Title: ROHU_022542 – Catalase in Labeo rohita [A0A498N4M9]

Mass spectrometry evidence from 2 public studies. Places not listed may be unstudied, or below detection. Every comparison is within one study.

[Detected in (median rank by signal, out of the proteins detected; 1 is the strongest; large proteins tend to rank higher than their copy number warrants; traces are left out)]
kidney | #43 of 820 (1 study)
kidney (Labeo rohita with Edwardsiella tarda) | #74 of 660 (1 study)
intestine | #240 of 2000 (1 study)